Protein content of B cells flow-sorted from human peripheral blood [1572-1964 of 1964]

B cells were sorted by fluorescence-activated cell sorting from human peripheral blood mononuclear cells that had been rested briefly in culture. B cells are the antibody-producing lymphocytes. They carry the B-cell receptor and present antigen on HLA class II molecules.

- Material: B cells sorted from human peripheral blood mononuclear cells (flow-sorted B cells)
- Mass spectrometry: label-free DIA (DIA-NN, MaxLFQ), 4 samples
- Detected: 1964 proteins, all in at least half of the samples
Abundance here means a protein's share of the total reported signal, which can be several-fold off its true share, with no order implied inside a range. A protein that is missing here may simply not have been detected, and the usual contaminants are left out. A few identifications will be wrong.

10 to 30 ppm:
Symbol	Protein name
ABLIM1	Actin-binding LIM protein 1
ACAD9	Complex I assembly factor ACAD9, mitochondrial
ACOT1	Acyl-coenzyme A thioesterase 1
ADNP	Activity-dependent neuroprotector homeobox protein
AGO1	Protein argonaute-1
AGO2	Protein argonaute-2
AK3	GTP:AMP phosphotransferase AK3, mitochondrial
AKAP13	A-kinase anchor protein 13
ALDH3A2	Aldehyde dehydrogenase family 3 member A2
ALDH4A1	Delta-1-pyrroline-5-carboxylate dehydrogenase, mitochondrial
ANKRD13A	Ankyrin repeat domain-containing protein 13A
AP1G1	AP-1 complex subunit gamma-1
AP1S2	AP-1 complex subunit sigma-2
AP2A1	AP-2 complex subunit alpha-1
AP3S1	AP-3 complex subunit sigma-1
AQR	RNA helicase aquarius
ARAF	Serine/threonine-protein kinase A-Raf
ARFGAP2	ADP-ribosylation factor GTPase-activating protein 2
ARFIP1	Arfaptin-1
ARGLU1	Arginine and glutamate-rich protein 1
ARID1A	AT-rich interactive domain-containing protein 1A
ASH2L	Set1/Ash2 histone methyltransferase complex subunit ASH2
ATG3	Ubiquitin-like-conjugating enzyme ATG3
ATL3	Atlastin-3
ATP2B4	Plasma membrane calcium-transporting ATPase 4
ATP6V0D1	V-type proton ATPase subunit d 1
ATP6V1C1	V-type proton ATPase subunit C 1
BABAM2	BRISC and BRCA1-A complex member 2
BAG6	Large proline-rich protein BAG6
BANF1	Barrier-to-autointegration factor
BLNK	B-cell linker protein
BSG	Basigin
BTF3	Transcription factor BTF3
BZW2	eIF5-mimic protein 1
C11orf68	UPF0696 protein C11orf68
CA2	Carbonic anhydrase 2
CAMK2G	Calcium/calmodulin-dependent protein kinase type II subunit gamma
CAPN2	Calpain-2 catalytic subunit
CARMIL2	Capping protein, Arp2/3 and myosin-I linker protein 2
CBL	E3 ubiquitin-protein ligase CBL
CBR3	Carbonyl reductase [NADPH] 3
CENPC	Centromere protein C
CHD4	Chromodomain-helicase-DNA-binding protein 4
CHLSN	Protein cholesin
CHMP2A	Charged multivesicular body protein 2a
CHMP7	Charged multivesicular body protein 7
CHTOP	Chromatin target of PRMT1 protein
CKB	Creatine kinase B-type
CLNS1A	Methylosome subunit pICln
COBLL1	Cordon-bleu protein-like 1
COL2A1	Collagen alpha-1(II) chain
CPNE2	Copine-2
CPPED1	Serine/threonine-protein phosphatase CPPED1
CPT2	Carnitine O-palmitoyltransferase 2, mitochondrial
CRYBG1	Beta/gamma crystallin domain-containing protein 1
CTSC	Dipeptidyl peptidase 1
CYB5R1	NADH-cytochrome b5 reductase 1
CYRIA	CYFIP-related Rac1 interactor A
CZIB	CXXC motif containing zinc binding protein
DDT	D-dopachrome decarboxylase
DDX21	Nucleolar RNA helicase 2
DDX24	ATP-dependent RNA helicase DDX24
DDX46	Probable ATP-dependent RNA helicase DDX46
DEF6	Differentially expressed in FDCP 6 homolog
DENND1C	DENN domain-containing protein 1C
DENND2D	DENN domain-containing protein 2D
DGLUCY	D-glutamate cyclase, mitochondrial
DNAJC10	DnaJ homolog subfamily C member 10
DNAJC7	DnaJ homolog subfamily C member 7
DOCK10	Dedicator of cytokinesis protein 10
DRG1	Developmentally-regulated GTP-binding protein 1
EEA1	Early endosome antigen 1
EEIG1	Early estrogen-induced gene 1 protein
EIF4G2	Eukaryotic translation initiation factor 4 gamma 2
ERLIN2	Erlin-2
EXOC4	Exocyst complex component 4
EXOSC5	Exosome complex component RRP46
EXOSC6	Exosome complex component MTR3
EXOSC9	Exosome complex component RRP45
FAM120A	Constitutive coactivator of PPAR-gamma-like protein 1
FGD3	FYVE, RhoGEF and PH domain-containing protein 3
FIP1L1	Pre-mRNA 3'-end-processing factor FIP1
FKBP5	Peptidyl-prolyl cis-trans isomerase FKBP5
G3BP2	Ras GTPase-activating protein-binding protein 2
GABPA	GA-binding protein alpha chain
GAK	Cyclin-G-associated kinase
GCLM	Glutamate--cysteine ligase regulatory subunit
GET3	ATPase GET3
GFM1	Elongation factor G, mitochondrial
GFPT1	Glutamine--fructose-6-phosphate aminotransferase [isomerizing] 1
GGA2	ADP-ribosylation factor-binding protein GGA2
GLG1	Golgi apparatus protein 1
GM2A	Ganglioside GM2 activator
GMDS	GDP-mannose 4,6 dehydratase
GMIP	GEM-interacting protein
GMPPA	Mannose-1-phosphate guanylyltransferase regulatory subunit alpha
GORASP2	Golgi reassembly-stacking protein 2
GRIPAP1	GRIP1-associated protein 1
HAL	Histidine ammonia-lyase
HDLBP	Vigilin
HEATR5B	HEAT repeat-containing protein 5B
HECTD1	E3 ubiquitin-protein ligase HECTD1
HIKESHI	Protein Hikeshi
HIP1	Huntingtin-interacting protein 1
HSD17B11	Estradiol 17-beta-dehydrogenase 11
HSD17B8	(3R)-3-hydroxyacyl-CoA dehydrogenase
HTATSF1	17S U2 SnRNP complex component HTATSF1
HUWE1	E3 ubiquitin-protein ligase HUWE1
IFI35	Interferon-induced 35 kDa protein
IGBP1	Immunoglobulin-binding protein 1
IK	Protein Red
IMPA2	Inositol monophosphatase 2
IPO7	Importin-7
IRF5	Interferon regulatory factor 5
IRF8	Interferon regulatory factor 8
ISOC1	Isochorismatase domain-containing protein 1
ISY1	Pre-mRNA-splicing factor ISY1 homolog
ITGA4	Integrin alpha-4
ITSN2	Intersectin-2
KCNAB2	Voltage-gated potassium channel subunit beta-2
KYAT3	Kynurenine--oxoglutarate transaminase 3
LCN2	Neutrophil gelatinase-associated lipocalin
LUC7L3	Luc7-like protein 3
MAGT1	Dolichyl-diphosphooligosaccharide--protein glycosyltransferase subunit MAGT1
MAP3K2	Mitogen-activated protein kinase kinase kinase 2
MAP4K1	Mitogen-activated protein kinase kinase kinase kinase 1
MARK2	Serine/threonine-protein kinase MARK2
MCM2	DNA replication licensing factor MCM2
MCTS1	Malignant T-cell-amplified sequence 1
MEMO1	Protein MEMO1
MIEN1	Migration and invasion enhancer 1
MRE11	Double-strand break repair protein MRE11
MRPL37	Large ribosomal subunit protein mL37
MSH2	DNA mismatch repair protein Msh2
MTCH2	Mitochondrial carrier homolog 2
MTREX	Exosome RNA helicase MTR4
MVD	Diphosphomevalonate decarboxylase
MYH11	Myosin-11
MYO9B	Unconventional myosin-IXb
NAA50	N-alpha-acetyltransferase 50
NADSYN1	Glutamine-dependent NAD(+) synthetase
NAMPT	Nicotinamide phosphoribosyltransferase
NCBP1	Nuclear cap-binding protein subunit 1
NCF2	Neutrophil cytosol factor 2
NCOA5	Nuclear receptor coactivator 5
NDRG1	Protein NDRG1
NDUFA13	NADH dehydrogenase [ubiquinone] 1 alpha subcomplex subunit 13
NECAP2	Adaptin ear-binding coat-associated protein 2
NELFE	Negative elongation factor E
NEU2	Sialidase-2
NFYC	Nuclear transcription factor Y subunit gamma
NOP2	28S rRNA (cytosine(4447)-C(5))-methyltransferase
NOSIP	Nitric oxide synthase-interacting protein
NPLOC4	Nuclear protein localization protein 4 homolog
NR2C2	Nuclear receptor subfamily 2 group C member 2
NT5DC1	5'-nucleotidase domain-containing protein 1
NUDCD2	NudC domain-containing protein 2
NUP153	Nuclear pore complex protein Nup153
NUP35	Nucleoporin NUP35
NUP54	Nucleoporin p54
NUP62	Nuclear pore glycoprotein p62
NUP98	Nuclear pore complex protein Nup98-Nup96
OSBPL8	Oxysterol-binding protein-related protein 8
PABPC4	Polyadenylate-binding protein 4
PADI2	Protein-arginine deiminase type-2
PDXK	Pyridoxal kinase
PEPD	Xaa-Pro dipeptidase
PEX11B	Peroxisomal membrane protein 11B
PFDN5	Prefoldin subunit 5
PGAM5	Serine/threonine-protein phosphatase PGAM5, mitochondrial
PICALM	Phosphatidylinositol-binding clathrin assembly protein
PIK3CD	Phosphatidylinositol 4,5-bisphosphate 3-kinase catalytic subunit delta isoform
PIK3R4	Phosphoinositide 3-kinase regulatory subunit 4
PKN1	Serine/threonine-protein kinase N1
PLBD2	Putative phospholipase B-like 2
PLCB2	1-phosphatidylinositol 4,5-bisphosphate phosphodiesterase beta-2
PMPCA	Mitochondrial-processing peptidase subunit alpha
PNKP	Bifunctional polynucleotide phosphatase/kinase
PNN	Pinin
POLD1	DNA polymerase delta catalytic subunit
POLR2M	DNA-directed RNA polymerase II subunit GRINL1A
POU2F2	POU domain, class 2, transcription factor 2
PPIL2	RING-type E3 ubiquitin-protein ligase PPIL2
PPIL3	Peptidyl-prolyl cis-trans isomerase-like 3
PPP1R7	Protein phosphatase 1 regulatory subunit 7
PPP4C	Serine/threonine-protein phosphatase 4 catalytic subunit
PRAM1	PML-RARA-regulated adapter molecule 1
PRCP	Lysosomal Pro-X carboxypeptidase
PRDX4	Peroxiredoxin-4
PTGES2	Prostaglandin E synthase 2
PTPN11	Tyrosine-protein phosphatase non-receptor type 11
QARS1	Glutamine--tRNA ligase
QKI	KH domain-containing RNA-binding protein QKI
RAB21	Ras-related protein Rab-21
RAB3GAP1	Rab3 GTPase-activating protein catalytic subunit
RAB3GAP2	Rab3 GTPase-activating protein non-catalytic subunit
RALB	Ras-related protein Ral-B
RBM15	RNA-binding protein 15
RBM22	Pre-mRNA-splicing factor RBM22
RDH11	Retinol dehydrogenase 11
RGS14	Regulator of G-protein signaling 14
RIC8A	Chaperone Ric-8A
RIN3	Ras and Rab interactor 3
RNF20	E3 ubiquitin-protein ligase BRE1A
RNF213	E3 ubiquitin-protein ligase RNF213
RNMT	mRNA cap guanine-N(7) methyltransferase
RPL24	Large ribosomal subunit protein eL24
RPL9	Large ribosomal subunit protein uL6
RPS4Y1	Small ribosomal subunit protein eS4, Y isoform 1
SACM1L	Phosphatidylinositol-3-phosphatase SAC1
SAMM50	Sorting and assembly machinery component 50 homolog
SART1	U4/U6.U5 tri-snRNP-associated protein 1
SCP2	Sterol carrier protein 2
SCYL1	N-terminal kinase-like protein
SDR39U1	Epimerase family protein SDR39U1
SEC11A	Signal peptidase complex catalytic subunit SEC11A
SEC16A	Protein transport protein Sec16A
SEC23IP	SEC23-interacting protein
SEH1L	Nucleoporin SEH1
SF3A2	Splicing factor 3A subunit 2
SF3B6	Splicing factor 3B subunit 6
SH3GL1	Endophilin-A2
SLAIN2	SLAIN motif-containing protein 2
SNRPC	U1 small nuclear ribonucleoprotein C
SNX17	Sorting nexin-17
SPAG9	C-Jun-amino-terminal kinase-interacting protein 4
SRM	Spermidine synthase
SRPK2	SRSF protein kinase 2
SRSF10	Serine/arginine-rich splicing factor 10
SRSF4	Serine/arginine-rich splicing factor 4
SSR4	Translocon-associated protein subunit delta
SSRP1	FACT complex subunit SSRP1
STAT3	Signal transducer and activator of transcription 3
STMN1	Stathmin
STX4	Syntaxin-4
STXBP2	Syntaxin-binding protein 2
STXBP3	Syntaxin-binding protein 3
SYNE3	Nesprin-3
TAF15	TATA-binding protein-associated factor 2N
TECR	Very-long-chain enoyl-CoA reductase
TFG	Protein TFG
TMCO1	Calcium load-activated calcium channel
TMED2	Transmembrane emp24 domain-containing protein 2
TMED5	Transmembrane emp24 domain-containing protein 5
TMEM30A	Cell cycle control protein 50A
TOMM40	Mitochondrial import receptor subunit TOM40 homolog
TRIP12	E3 ubiquitin-protein ligase TRIP12
TRNT1	CCA tRNA nucleotidyltransferase 1, mitochondrial
TXNDC12	Thioredoxin domain-containing protein 12
TXNRD2	Thioredoxin reductase 2, mitochondrial
UBR4	E3 ubiquitin-protein ligase UBR4
UFC1	Ubiquitin-fold modifier-conjugating enzyme 1
UFD1	Ubiquitin recognition factor in ER-associated degradation protein 1
UNC13D	Protein unc-13 homolog D
UQCRQ	Cytochrome b-c1 complex subunit 8
USP24	Ubiquitin carboxyl-terminal hydrolase 24
VCPIP1	Deubiquitinating protein VCPIP1
VPS39	Vam6/Vps39-like protein
WASH6P	WAS protein family homolog 6
WASHC4	WASH complex subunit 4
WDR44	WD repeat-containing protein 44
XAB2	Pre-mRNA-splicing factor SYF1
XRCC1	DNA repair protein XRCC1
ZC3H14	Zinc finger CCCH domain-containing protein 14
ZC3H15	Zinc finger CCCH domain-containing protein 15
ZFP91	E3 ubiquitin-protein ligase ZFP91
ZFR	Zinc finger RNA-binding protein

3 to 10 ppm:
Gene name	Protein
ABCD1	ATP-binding cassette sub-family D member 1
ACO1	Cytoplasmic aconitate hydratase
ACSL4	Long-chain-fatty-acid--CoA ligase 4
ADARB1	Double-stranded RNA-specific editase 1
AHCYL1/AHCYL2	S-adenosylhomocysteine hydrolase-like protein 1
ALDH18A1	Delta-1-pyrroline-5-carboxylate synthase
ALG5	Dolichyl-phosphate beta-glucosyltransferase
APOL3	Apolipoprotein L3
ASPSCR1	Tether containing UBX domain for GLUT4
ATP13A1	Endoplasmic reticulum transmembrane helix translocase
BID	BH3-interacting domain death agonist
BROX	BRO1 domain-containing protein BROX
CCT6B	T-complex protein 1 subunit zeta-2
CKAP5	Cytoskeleton-associated protein 5
COMT	Catechol O-methyltransferase
COPS8	COP9 signalosome complex subunit 8
COX7A2	Cytochrome c oxidase subunit 7A2, mitochondrial
CPSF2	Cleavage and polyadenylation specificity factor subunit 2
CRNKL1	Crooked neck-like protein 1
CSNK2A1	Casein kinase II subunit alpha
DDX39A	ATP-dependent RNA helicase DDX39A
DNAJA3	DnaJ homolog subfamily A member 3, mitochondrial
DOK3	Docking protein 3
DPYD	Dihydropyrimidine dehydrogenase [NADP(+)]
DR1	Protein Dr1
EIF1B/EIF1	Eukaryotic translation initiation factor 1b
EIF2AK2	Interferon-induced, double-stranded RNA-activated protein kinase
FASN	Fatty acid synthase
FKBP15	FK506-binding protein 15
GAPVD1	GTPase-activating protein and VPS9 domain-containing protein 1
GPD2	Glycerol-3-phosphate dehydrogenase, mitochondrial
GTPBP1	GTP-binding protein 1
GYG1	Glycogenin-1
HM13	Signal peptide peptidase
HTATIP2	Protein HTATIP2
IL36G	Interleukin-36 gamma
ISG15	Ubiquitin-like protein ISG15
KRR1	KRR1 small subunit processome component homolog
KYNU	Kynureninase
LAMTOR2	Ragulator complex protein LAMTOR2
LPP	Lipoma-preferred partner
ME1	NADP-dependent malic enzyme
METAP1	Methionine aminopeptidase 1
MRPL12	Large ribosomal subunit protein bL12m
MTSS1	Protein MTSS 1
NCSTN	Nicastrin
NDUFA8	NADH dehydrogenase [ubiquinone] 1 alpha subcomplex subunit 8
NDUFB5	NADH dehydrogenase [ubiquinone] 1 beta subcomplex subunit 5, mitochondrial
NDUFB9	NADH dehydrogenase [ubiquinone] 1 beta subcomplex subunit 9
NEK7	Serine/threonine-protein kinase Nek7
NIPSNAP1	Protein NipSnap homolog 1
NIPSNAP3A	Protein NipSnap homolog 3A
NMNAT1	Nicotinamide/nicotinic acid mononucleotide adenylyltransferase 1
NT5C	5'(3')-deoxyribonucleotidase, cytosolic type
NT5C2	Cytosolic purine 5'-nucleotidase
NUDT1	Oxidized purine nucleoside triphosphate hydrolase
NUP155	Nuclear pore complex protein Nup155
NUP37	Nucleoporin Nup37
OTULIN	Ubiquitin thioesterase otulin
PAF1	RNA polymerase II-associated factor 1 homolog
PAPOLA	Poly(A) polymerase alpha
PDPR	Pyruvate dehydrogenase phosphatase regulatory subunit, mitochondrial
PFDN2	Prefoldin subunit 2
PLEK	Pleckstrin
PLEKHO2	Pleckstrin homology domain-containing family O member 2
PPID	Peptidyl-prolyl cis-trans isomerase D
PRKAA1	5'-AMP-activated protein kinase catalytic subunit alpha-1
PURA	Transcriptional activator protein Pur-alpha
PURB	Transcriptional regulator protein Pur-beta
RER1	Protein RER1
RETREG3	Reticulophagy regulator 3
RFC3	Replication factor C subunit 3
RFTN1	Raftlin
RIGI	Antiviral innate immune response receptor RIG-I
S100A10	Protein S100-A10
SCPEP1	Retinoid-inducible serine carboxypeptidase
SEC13	Protein SEC13 homolog
SGSH	N-sulphoglucosamine sulphohydrolase
SNAP29	Synaptosomal-associated protein 29
SNRPD1	Small nuclear ribonucleoprotein Sm D1
SNX27	Sorting nexin-27
SNX9	Sorting nexin-9
SPI1	Transcription factor PU.1
STT3B	Dolichyl-diphosphooligosaccharide--protein glycosyltransferase subunit STT3B
TAOK3	Serine/threonine-protein kinase TAO3
TBC1D5	TBC1 domain family member 5
THOC1	THO complex subunit 1
TM9SF4	Transmembrane 9 superfamily member 4
TPM1	Tropomyosin alpha-1 chain
TRAFD1	TRAF-type zinc finger domain-containing protein 1
TRIM21	E3 ubiquitin-protein ligase TRIM21
TRMT6	tRNA (adenine(58)-N(1))-methyltransferase non-catalytic subunit TRM6
UCHL3	Ubiquitin carboxyl-terminal hydrolase isozyme L3
USP47	Ubiquitin carboxyl-terminal hydrolase 47
VAPB	Vesicle-associated membrane protein-associated protein B/C
WBP2	WW domain-binding protein 2
WDR36	WD repeat-containing protein 36
ZC3H4	Zinc finger CCCH domain-containing protein 4
ZYX	Zyxin

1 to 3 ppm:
Symbol	Protein
AASDHPPT	L-aminoadipate-semialdehyde dehydrogenase-phosphopantetheinyl transferase
ABCB7	Iron-sulfur clusters transporter ABCB7, mitochondrial
AGL	Glycogen debranching enzyme
APAF1	Apoptotic protease-activating factor 1
ATP6V1H	V-type proton ATPase subunit H
BCL2L13	Bcl-2-like protein 13
BPIFB1	BPI fold-containing family B member 1
COMMD10	COMM domain-containing protein 10
COQ5	2-methoxy-6-polyprenyl-1,4-benzoquinol methylase, mitochondrial
EIF2B1	Translation initiation factor eIF2B subunit alpha
EP300	Histone acetyltransferase p300
FAM169A	Soluble lamin-associated protein of 75 kDa
FLI1	Friend leukemia integration 1 transcription factor
HSPG2	Basement membrane-specific heparan sulfate proteoglycan core protein
LAMP2	Lysosome-associated membrane glycoprotein 2
NAT10	RNA cytidine acetyltransferase
PPIL1	Peptidyl-prolyl cis-trans isomerase-like 1
PTPRJ	Receptor-type tyrosine-protein phosphatase eta
RAB24	Ras-related protein Rab-24
SNX1	Sorting nexin-1
STAG2	Cohesin subunit SA-2
STX12	Syntaxin-12
UNC45A	Protein unc-45 homolog A
USP15	Ubiquitin carboxyl-terminal hydrolase 15
VAC14	Protein VAC14 homolog

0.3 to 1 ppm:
Gene	Protein
ELAC2	Zinc phosphodiesterase ELAC protein 2
NCEH1	Neutral cholesterol ester hydrolase 1